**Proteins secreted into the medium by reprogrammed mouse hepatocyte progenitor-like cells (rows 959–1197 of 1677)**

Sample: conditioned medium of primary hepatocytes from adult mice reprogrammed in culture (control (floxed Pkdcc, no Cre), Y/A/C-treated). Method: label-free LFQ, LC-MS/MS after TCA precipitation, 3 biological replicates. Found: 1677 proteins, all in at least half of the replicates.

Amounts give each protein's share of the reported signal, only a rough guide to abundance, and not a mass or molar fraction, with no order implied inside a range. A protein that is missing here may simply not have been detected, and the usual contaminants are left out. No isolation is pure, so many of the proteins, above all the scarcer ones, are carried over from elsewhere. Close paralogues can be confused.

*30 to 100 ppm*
  Ltbp4, Latent-transforming growth factor beta-binding protein 4 | known location: secreted and extracellular space

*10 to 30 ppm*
  Acot9/Acot10, Acyl-coenzyme A thioesterase 9, mitochondrial | known location: mitochondrion
  Acp2, Lysosomal acid phosphatase | known location: lysosome
  Acyp1, Acylphosphatase-1
  Adamtsl4, ADAMTS-like protein 4 | known location: secreted and extracellular space
  Adh1, Alcohol dehydrogenase 1 | known location: cytoplasm
  Adprh, ADP-ribosylhydrolase ARH1
  Adss2, Adenylosuccinate synthetase isozyme 2 | known location: cytoplasm and mitochondrion
  Akr1e2, 1,5-anhydro-D-fructose reductase | known location: cytoplasm
  Aldh18a1, Delta-1-pyrroline-5-carboxylate synthase | known location: mitochondrion
  Aldh1l1, Cytosolic 10-formyltetrahydrofolate dehydrogenase | known location: cytoplasm and cytosol
  Amy1, Alpha-amylase 1 | known location: secreted
  Ap1b1, AP-1 complex subunit beta-1 | known location: cytoplasmic vesicle and clathrin-coated vesicle membrane
  Ap1m1, AP-1 complex subunit mu-1 | known location: Golgi and cytoplasmic vesicle
  Apeh, Acylamino-acid-releasing enzyme | known location: cytoplasm
  Appl1, DCC-interacting protein 13-alpha | known location: early endosome membrane and nucleus
  Aprt, Adenine phosphoribosyltransferase | known location: cytoplasm
  Arf4, ADP-ribosylation factor 4 | known location: Golgi and membrane
  Atp1a1, Sodium/potassium-transporting ATPase subunit alpha-1 | known location: cell membrane and basolateral cell membrane
  Atp5po, ATP synthase peripheral stalk subunit OSCP, mitochondrial | known location: mitochondrion
  Atp6v1e1, V-type proton ATPase subunit E 1 | known location: apical cell membrane and cytoplasmic vesicle
  Atp6v1g1, V-type proton ATPase subunit G 1 | known location: apical cell membrane
  B3gat3, Galactosylgalactosylxylosylprotein 3-beta-glucuronosyltransferase 3 | known location: Golgi
  B4galt3, Beta-1,4-galactosyltransferase 3 | known location: Golgi
  Blmh, Bleomycin hydrolase | known location: cytoplasm and cytoplasmic granule
  Bsg, Basigin | known location: cell membrane and photoreceptor inner segment
  Bub3, Mitotic checkpoint protein BUB3 | known location: nucleus and chromosome
  Bzw1, eIF5-mimic protein 2
  C1qa, Complement C1q subcomponent subunit A | known location: secreted and cell surface
  C1rl, Complement C1r subcomponent-like protein | known location: secreted
  Cab39, Calcium-binding protein 39 | known location: cytoplasm
  Capza1, F-actin-capping protein subunit alpha-1 | known location: cytoplasm and cytoskeleton
  Cbx3, Chromobox protein homolog 3 | known location: nucleus
  Ccn1, CCN family member 1 | known location: secreted
  Cd82, CD82 antigen | known location: cell membrane and cytoplasmic vesicle
  Celsr2, Cadherin EGF LAG seven-pass G-type receptor 2 | known location: cell membrane
  Cfl2, Cofilin-2 | known location: nucleus and cytoplasm
  Chsy3, Chondroitin sulfate synthase 3 | known location: Golgi
  Cic, Protein capicua homolog | known location: nucleus
  Clta, Clathrin light chain A | known location: cytoplasmic vesicle membrane and membrane
  Cnn3, Calponin-3
  Col5a1, Collagen alpha-1(V) chain | known location: secreted and extracellular space
  Copg1, Coatomer subunit gamma-1 | known location: cytoplasm and cytosol
  Cops2, COP9 signalosome complex subunit 2 | known location: cytoplasm and nucleus
  Cops5, COP9 signalosome complex subunit 5 | known location: cytoplasm and cytosol
  Cops6, COP9 signalosome complex subunit 6 | known location: cytoplasm and nucleus
  Crk, Adapter molecule crk | known location: cytoplasm and cell membrane
  Csf1r, Macrophage colony-stimulating factor 1 receptor | known location: cell membrane
  Ctso, Cathepsin O | known location: lysosome
  Dctn1, Dynactin subunit 1 | known location: cytoplasm and cytoskeleton
  Ddx17, Probable ATP-dependent RNA helicase DDX17 | known location: nucleus and nucleolus
  Ddx6, Probable ATP-dependent RNA helicase DDX6 | known location: cytoplasm and p-body
  Dnajb9, DnaJ homolog subfamily B member 9 | known location: endoplasmic reticulum
  Dnase2, Deoxyribonuclease-2-alpha | known location: lysosome
  Dnm2, Dynamin-2 | known location: cytoplasm and cytoskeleton
  Dpy30, Protein dpy-30 homolog | known location: nucleus and Golgi
  Dync1li1, Cytoplasmic dynein 1 light intermediate chain 1 | known location: cytoplasm and chromosome
  Dynll2, Dynein light chain 2, cytoplasmic | known location: cytoplasm and cytoskeleton
  Dynlrb1, Dynein light chain roadblock-type 1 | known location: cytoplasm and cytoskeleton
  Ech1, Delta(3,5)-Delta(2,4)-dienoyl-CoA isomerase, mitochondrial | known location: mitochondrion and peroxisome
  Echs1, Enoyl-CoA hydratase, mitochondrial | known location: mitochondrion
  Eci2, Enoyl-CoA delta isomerase 2 | known location: mitochondrion and peroxisome
  Efnb1, Ephrin-B1 | known location: cell membrane and membrane raft
  Eftud2, 116 kDa U5 small nuclear ribonucleoprotein component | known location: nucleus
  Ehd4, EH domain-containing protein 4 | known location: early endosome membrane and recycling endosome membrane
  Eif3h, Eukaryotic translation initiation factor 3 subunit H | known location: cytoplasm
  Eif3k, Eukaryotic translation initiation factor 3 subunit K | known location: nucleus and cytoplasm
  Eif3l, Eukaryotic translation initiation factor 3 subunit L | known location: cytoplasm
  Eif4a3, Eukaryotic initiation factor 4A-III | known location: nucleus and cytoplasm
  Eif4e, Eukaryotic translation initiation factor 4E | known location: cytoplasm and p-body
  Elob, Elongin-B | known location: nucleus
  Ephb4, Ephrin type-B receptor 4 | known location: cell membrane
  Eppk1, Epiplakin | known location: cytoplasm and cytoskeleton
  Erh, Enhancer of rudimentary homolog | known location: nucleus
  Etf1, Eukaryotic peptide chain release factor subunit 1 | known location: cytoplasm
  F11r, Junctional adhesion molecule A | known location: cell junction and tight junction
  F9, Coagulation factor IX | known location: secreted
  Fabp4, Fatty acid-binding protein, adipocyte | known location: cytoplasm and nucleus
  Farsb, Phenylalanine--tRNA ligase beta subunit | known location: cytoplasm
  Fbl, rRNA 2'-O-methyltransferase fibrillarin | known location: nucleus and nucleolus
  Fdps, Farnesyl pyrophosphate synthase | known location: cytoplasm
  Fgl1, Fibrinogen-like protein 1 | known location: secreted
  Fhl3, Four and a half LIM domains protein 3 | known location: nucleus and cytoplasm
  Fkbp2, Peptidyl-prolyl cis-trans isomerase FKBP2 | known location: endoplasmic reticulum
  Flnc, Filamin-C | known location: cytoplasm and membrane
  Flrt2, Leucine-rich repeat transmembrane protein FLRT2 | known location: cell membrane and endoplasmic reticulum
  Flt4, Vascular endothelial growth factor receptor 3 | known location: cell membrane and cytoplasm
  Frem2, FRAS1-related extracellular matrix protein 2 | known location: cell membrane
  Fubp1, Far upstream element-binding protein 1 | known location: nucleus
  G3bp1, Ras GTPase-activating protein-binding protein 1 | known location: cytoplasm and cytosol
  Galk2, N-acetylgalactosamine kinase
  Galnt1, Polypeptide N-acetylgalactosaminyltransferase 1 | known location: Golgi and secreted
  Gcsh, Glycine cleavage system H protein, mitochondrial | known location: mitochondrion
  Gdf11, Growth/differentiation factor 11 | known location: secreted
  Glg1, Golgi apparatus protein 1 | known location: cell membrane and Golgi
  Gnb1, Guanine nucleotide-binding protein G(I)/G(S)/G(T) subunit beta-1
  Gng12, Guanine nucleotide-binding protein G(I)/G(S)/G(O) subunit gamma-12 | known location: cell membrane
  Gpd1, Glycerol-3-phosphate dehydrogenase [NAD(+)], cytoplasmic | known location: cytoplasm
  Grb2, Growth factor receptor-bound protein 2 | known location: nucleus and cytoplasm
  Grhpr, Glyoxylate reductase/hydroxypyruvate reductase
  Gstm3, Glutathione S-transferase Mu 3 | known location: cytoplasm
  Hadhb, Trifunctional enzyme subunit beta, mitochondrial | known location: mitochondrion and endoplasmic reticulum
  Hint1, Adenosine 5'-monophosphoramidase HINT1 | known location: cytoplasm and nucleus
  Hmox1, Heme oxygenase 1 | known location: endoplasmic reticulum
  Hnrnph1, Heterogeneous nuclear ribonucleoprotein H | known location: nucleus and nucleoplasm
  Hnrnpl, Heterogeneous nuclear ribonucleoprotein L | known location: nucleus and nucleoplasm
  Hnrnpul2, Heterogeneous nuclear ribonucleoprotein U-like protein 2 | known location: nucleus
  Hoga1, 4-hydroxy-2-oxoglutarate aldolase, mitochondrial | known location: mitochondrion
  Hs6st1, Heparan-sulfate 6-O-sulfotransferase 1 | known location: membrane
  Htatip2, Protein HTATIP2 | known location: cytoplasm
  Ide, Insulin-degrading enzyme | known location: cytoplasm and cytosol
  Idh3a, Isocitrate dehydrogenase [NAD] subunit alpha, mitochondrial | known location: mitochondrion
  Idua, Alpha-L-iduronidase | known location: lysosome
  Igfbp4, Insulin-like growth factor-binding protein 4 | known location: secreted
  Ilf2, Interleukin enhancer-binding factor 2 | known location: nucleus and nucleolus
  Inmt, Indolethylamine N-methyltransferase | known location: cytoplasm
  Ipo7, Importin-7 | known location: cytoplasm and nucleus
  Iqgap2, Ras GTPase-activating-like protein IQGAP2
  Isoc2a, Isochorismatase domain-containing protein 2A | known location: cytoplasm and nucleus
  Itgav, Integrin alpha-V | known location: cell membrane and cell junction
  Khsrp, Far upstream element-binding protein 2 | known location: nucleus and cytoplasm
  Lman1, Protein ERGIC-53 | known location: endoplasmic reticulum and Golgi
  Lpp, Lipoma-preferred partner homolog | known location: nucleus and cytoplasm
  Luc7l2, Putative RNA-binding protein Luc7-like 2 | known location: nucleus and nucleoplasm
  Man1a2, Mannosyl-oligosaccharide 1,2-alpha-mannosidase IB | known location: Golgi
  Manf, Mesencephalic astrocyte-derived neurotrophic factor | known location: secreted and endoplasmic reticulum
  Mapk1, Mitogen-activated protein kinase 1 | known location: cytoplasm and cytoskeleton
  Mapk3, Mitogen-activated protein kinase 3 | known location: cytoplasm and nucleus
  Mapre1, Microtubule-associated protein RP/EB family member 1 | known location: cytoplasm and cytoskeleton
  Mat2a, S-adenosylmethionine synthase isoform type-2
  Mcam, Cell surface glycoprotein MUC18 | known location: membrane
  Mgam, Sucrase-isomaltase, intestinal
  Mob1a/Mob1b, MOB kinase activator 1A
  Mrc1, Macrophage mannose receptor 1 | known location: endosome membrane and cell membrane
  Mtpn, Myotrophin | known location: cytoplasm and nucleus
  Myl12b/Myl9, Myosin regulatory light chain 12B
  Nagk, N-acetyl-D-glucosamine kinase
  Nap1l4, Nucleosome assembly protein 1-like 4 | known location: nucleus and cytoplasm
  Ncstn, Nicastrin | known location: membrane and cytoplasmic vesicle membrane
  Nedd4, E3 ubiquitin-protein ligase NEDD4 | known location: cytoplasm and nucleus
  Neu1, Sialidase-1 | known location: lysosome and cell membrane
  Nipsnap1, Protein NipSnap homolog 1 | known location: mitochondrion
  Nipsnap3b, Protein NipSnap homolog 3B | known location: cytoplasm and cytosol
  Nit1, Deaminated glutathione amidase | known location: mitochondrion and cytoplasm
  Nln, Neurolysin, mitochondrial | known location: mitochondrion and cytoplasm
  Nme3, Nucleoside diphosphate kinase 3 | known location: mitochondrion and cytoplasm
  Npl, N-acetylneuraminate lyase | known location: cytoplasm
  Nqo1, NAD(P)H dehydrogenase [quinone] 1 | known location: cytoplasm and cytosol
  Nrp1, Neuropilin-1 | known location: mitochondrion and cell membrane
  Numa1, Nuclear mitotic apparatus protein 1 | known location: nucleus and nucleoplasm
  Os9, Protein OS-9 | known location: endoplasmic reticulum
  Pafah1b2, Platelet-activating factor acetylhydrolase IB subunit alpha2 | known location: cytoplasm
  Parva, Alpha-parvin | known location: cell junction and focal adhesion
  Pcbd2, Pterin-4-alpha-carbinolamine dehydratase 2
  Pcbp2, Poly(rC)-binding protein 2 | known location: nucleus and cytoplasm
  Pcna, Proliferating cell nuclear antigen | known location: nucleus
  Pcsk1, Neuroendocrine convertase 1 | known location: cytoplasmic vesicle and secretory vesicle
  Pdcd6, Programmed cell death protein 6 | known location: endoplasmic reticulum and cytoplasmic vesicle
  Pdxk, Pyridoxal kinase | known location: cytoplasm and cytosol
  Pfdn2, Prefoldin subunit 2 | known location: nucleus and cytoplasm
  Phyhd1, Phytanoyl-CoA dioxygenase domain-containing protein 1
  Pik3ip1, Phosphoinositide-3-kinase-interacting protein 1 | known location: cell membrane
  Pkdcc, Extracellular tyrosine-protein kinase PKDCC | known location: secreted and Golgi
  Plaur, Urokinase plasminogen activator surface receptor | known location: cell membrane and secreted
  Plxnb1, Plexin-B1 | known location: cell membrane
  Ppme1, Protein phosphatase methylesterase 1
  Ppp1cb, Serine/threonine-protein phosphatase PP1-beta catalytic subunit | known location: cytoplasm and nucleus
  Ppp1r7, Protein phosphatase 1 regulatory subunit 7 | known location: nucleus
  Psmb7, Proteasome subunit beta type-7 | known location: cytoplasm and nucleus
  Psmc1, 26S proteasome regulatory subunit 4 | known location: cytoplasm and nucleus
  Psmd7, 26S proteasome non-ATPase regulatory subunit 7
  Psme2, Proteasome activator complex subunit 2
  Psph, Phosphoserine phosphatase | known location: cytoplasm and cytosol
  Ptgr2, Prostaglandin reductase 2 | known location: cytoplasm
  Pycr3, Pyrroline-5-carboxylate reductase 3 | known location: cytoplasm
  Qdpr, Dihydropteridine reductase
  Rab14, Ras-related protein Rab-14 | known location: recycling endosome and early endosome membrane
  Rab2a, Ras-related protein Rab-2A | known location: endoplasmic reticulum and melanosome
  Ranbp1, Ran-specific GTPase-activating protein
  Rangap1, Ran GTPase-activating protein 1 | known location: cytoplasm and nucleus
  Rpl10/Rpl10l, Large ribosomal subunit protein uL16 | known location: cytoplasm
  Rpl11, Large ribosomal subunit protein uL5 | known location: nucleus and nucleolus
  Rpl12, Large ribosomal subunit protein uL11 | known location: cytoplasm
  Rpl23, Large ribosomal subunit protein uL14 | known location: cytoplasm
  Rps17, Small ribosomal subunit protein eS17 | known location: cytoplasm and nucleus
  Rps19, Small ribosomal subunit protein eS19 | known location: cytoplasm and nucleus
  Rps20, Small ribosomal subunit protein uS10 | known location: cytoplasm
  Rps26, Small ribosomal subunit protein eS26 | known location: cytoplasm and cytosol
  Rps27l, Small ribosomal subunit protein eS27-like
  Rps28, Small ribosomal subunit protein eS28 | known location: cytoplasm and cytosol
  Rps5, Small ribosomal subunit protein uS7 | known location: cytoplasm and nucleus
  Rras2, Ras-related protein R-Ras2 | known location: cell membrane and Golgi
  Rttn, Rotatin | known location: cytoplasm and cytoskeleton
  Ruvbl1, RuvB-like 1 | known location: nucleus and nucleoplasm
  S100a10, Protein S100-A10
  Sae1, SUMO-activating enzyme subunit 1 | known location: nucleus
  Sardh, Sarcosine dehydrogenase, mitochondrial | known location: mitochondrion
  Scube3, Signal peptide, CUB and EGF-like domain-containing protein 3 | known location: secreted and cell surface
  Sec23a, Protein transport protein Sec23A | known location: cytoplasmic vesicle and copii-coated vesicle membrane
  Sema3b, Semaphorin-3B | known location: secreted
  Septin9, Septin-9 | known location: cytoplasm and cytoskeleton
  Sf3a1, Splicing factor 3A subunit 1 | known location: nucleus
  Sfrp1, Secreted frizzled-related protein 1 | known location: secreted
  Sgta, Small glutamine-rich tetratricopeptide repeat-containing protein alpha | known location: cytoplasm and nucleus
  Sh3bgrl3, SH3 domain-binding glutamic acid-rich-like protein 3 | known location: cytoplasm and cytosol
  Shisa5, Protein shisa-5 | known location: endoplasmic reticulum and nucleus
  Shmt1, Serine hydroxymethyltransferase, cytosolic | known location: cytoplasm
  Skp1, S-phase kinase-associated protein 1
  Slc25a24, Mitochondrial adenyl nucleotide antiporter SLC25A24 | known location: mitochondrion
  Slc38a10, Solute carrier family 38 member 10 | known location: membrane
  Smpd1, Sphingomyelin phosphodiesterase | known location: lysosome and lipid droplet
  Snrnp200, U5 small nuclear ribonucleoprotein 200 kDa helicase | known location: nucleus
  Snrpd1, Small nuclear ribonucleoprotein Sm D1 | known location: cytoplasm and cytosol
  Snrpd2, Small nuclear ribonucleoprotein Sm D2 | known location: cytoplasm and cytosol
  Snx2, Sorting nexin-2 | known location: early endosome membrane and cell projection
  Srm, Spermidine synthase
  Srsf6, Serine/arginine-rich splicing factor 6 | known location: nucleus
  St3gal5, Lactosylceramide alpha-2,3-sialyltransferase | known location: Golgi
  Stmn1, Stathmin | known location: cytoplasm and cytoskeleton
  Sult1c2, Sulfotransferase 1C2 | known location: cytoplasm and lysosome
  Tars1, Threonine--tRNA ligase 1, cytoplasmic | known location: cytoplasm
  Tollip, Toll-interacting protein | known location: cytoplasm and endosome
  Tpp2, Tripeptidyl-peptidase 2 | known location: cytoplasm and nucleus
  Trim47, E3 ubiquitin-protein ligase TRIM47 | known location: cytoplasm and nucleus
  Tsn, Translin | known location: cytoplasm and nucleus
  Tspan9, Tetraspanin-9 | known location: membrane
  Ttll12, Tubulin--tyrosine ligase-like protein 12 | known location: cytoplasm and midbody
  Twsg1, Twisted gastrulation protein homolog 1 | known location: secreted
  Txndc12, Thioredoxin domain-containing protein 12 | known location: endoplasmic reticulum
  U2af2, Splicing factor U2AF 65 kDa subunit | known location: nucleus
  Ube2k, Ubiquitin-conjugating enzyme E2 K | known location: cytoplasm
  Ubqln2, Ubiquilin-2 | known location: cytoplasm and nucleus
  Ubxn1, UBX domain-containing protein 1 | known location: cytoplasm
  Uox, Uricase | known location: peroxisome and mitochondrion
  Upf1, Regulator of nonsense transcripts 1 | known location: cytoplasm and p-body
  Uso1, General vesicular transport factor p115 | known location: cytoplasm and cytosol
  Usp14, Ubiquitin carboxyl-terminal hydrolase 14 | known location: cytoplasm and cell membrane
  Vps29, Vacuolar protein sorting-associated protein 29 | known location: cytoplasm and membrane
  Zbtb8os, Protein archease